Ornithine decarboxylase (SPE1) in Saccharomyces cerevisiae

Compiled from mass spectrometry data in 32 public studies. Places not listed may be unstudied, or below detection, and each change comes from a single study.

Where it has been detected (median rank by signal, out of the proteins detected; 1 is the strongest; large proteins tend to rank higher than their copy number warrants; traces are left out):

* cultured cells | #2000 of 3800 (25 studies, middle half 1400 to 2200)

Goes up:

* BY4741 yeast cells; NatA catalytic subunit (naa10) knockout vs wild type, both in synthetic complete medium at 30 °C: 2.6x (n=4)
* chromatin fraction of alpha-factor G1-arrested Saccharomyces cerevisiae cells; Zeocin vs untreated, in wild-type cells: 1.4x (n=3)
* Saccharomyces cerevisiae anchor-away strain cells; Hsf1 depletion with Msn2/Msn4 deletion vs control strain, at 42 °C for 30 min: 3.1x (n=3)
* Saccharomyces cerevisiae cells; 2 h recovery vs YPE growth, wild type: 16x (n=3)
* haploid Saccharomyces cerevisiae cells grown in SCD medium; antimycin A vs no antimycin A, 1 h glucose starvation: 1.6x (n=4)
* haploid Saccharomyces cerevisiae cells grown in SCD medium; antimycin A vs no antimycin A, 20 h glucose starvation: 3.8x (n=4)

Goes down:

* soluble fraction of Saccharomyces cerevisiae cultures; 42 °C for 30 min then recovery at 25 °C vs 25 °C: 6.8x (n=3)
* soluble fraction of Saccharomyces cerevisiae cultures; 46 °C for 30 min vs 25 °C: quantified only in 25 °C (n=3)
* Saccharomyces cerevisiae cells grown in synthetic complete glucose medium; ups1Δ vs wild type: 1.6x (n=4)
* Saccharomyces cerevisiae BY4741 rrp6 deletion cells vs Saccharomyces cerevisiae BY4741 wild-type cells; rrp6 deletion vs wild type, both naive: 2.5x (n=4)
* exponentially growing Saccharomyces cerevisiae W303 cells in YEPD medium at 25 °C; ubc4 deletion vs wild type: 2.4x (n=3)
* Saccharomyces cerevisiae BY4741 cells; 2 h glycerol at 37°C vs glucose, wild type: 1.8x (n=4)
* whole-cell homogenate of Saccharomyces cerevisiae (strain SSY122) cells grown in SCD medium; 8 mM DTT (2 h) vs untreated: quantified only in untreated (n=3)
* whole-cell homogenate of Saccharomyces cerevisiae (strain SSY122) cells grown in SCD medium; 2 ug/ml tunicamycin (3 h) vs untreated: quantified only in untreated (n=3)
* Saccharomyces cerevisiae cells; ethanol vs glucose as carbon source, wild type: quantified only in WT glucose (n=4)
* haploid Saccharomyces cerevisiae cells grown in SCD medium; glucose starvation in SC medium for 1 h vs exponential growth in glucose medium: 2.3x (n=4)
* haploid Saccharomyces cerevisiae cells grown in SCD medium; glucose starvation in SC medium for 20 h vs exponential growth in glucose medium: 5.4x (n=4)
* haploid Saccharomyces cerevisiae cells grown in SCD medium; prior heat shock vs no heat shock, 1 h glucose starvation: 1.5x (n=4)
* haploid Saccharomyces cerevisiae cells grown in SCD medium; prior heat shock vs no heat shock, 1 h glucose starvation with antimycin A: 2.4x (n=4)
* haploid Saccharomyces cerevisiae cells grown in SCD medium; prior heat shock vs no heat shock, 20 h glucose starvation with antimycin A: 2.5x (n=4)